**Plekha6 (Pleckstrin homology domain containing A6) in Rattus norvegicus**

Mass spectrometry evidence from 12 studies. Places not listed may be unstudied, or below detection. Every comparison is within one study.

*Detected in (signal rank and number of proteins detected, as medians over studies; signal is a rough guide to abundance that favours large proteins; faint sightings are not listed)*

- INS-1E cells  #1700 of 6300 (2 studies, 1200 to 2200)
- spinal cord  #2600 of 6900 (2 studies, 650 to 4500)
- kidney tubules  #2400 of 5900 (1 study)
- kidney  #2500 of 6200 (2 studies, 2200 to 2800)
- heart  #2700 of 5500 (2 studies, 2500 to 2900)
- atrial cardiomyocytes  #2700 of 4400 (1 study)
- neurointermediate lobe of pituitary  #3600 of 7000 (1 study)
- trigeminal ganglion  #3000 of 4800 (1 study)
- cerebellar white matter  #3200 of 4900 (1 study)
- glomerulus  #3800 of 6200 (1 study)
- cerebellum molecular layer  #3500 of 5100 (1 study)

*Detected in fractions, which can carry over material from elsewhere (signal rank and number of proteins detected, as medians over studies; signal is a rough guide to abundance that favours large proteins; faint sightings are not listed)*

- INS-1E cells, nucleus  #410 of 9300 (1 study)

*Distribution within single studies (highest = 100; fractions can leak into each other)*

- fractions of INS-1E cells: nucleus 100, whole 8, membranes 3, cytoplasm 3

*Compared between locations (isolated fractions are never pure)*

- cytoplasm vs total lysate, in Rattus norvegicus INS-1E cells: 3.8x lower (n=3)
- membrane fraction vs total lysate, in Rattus norvegicus INS-1E cells: 3.2x lower (n=3)
- nucleus vs total lysate, in Rattus norvegicus INS-1E cells: 11x higher (n=3)
- tubules vs glomeruli, after ex vivo perifusion, in Rattus norvegicus: 3.4x higher (n=3)
- lung vs kidney, in Rattus norvegicus: 3.6x lower (n=4)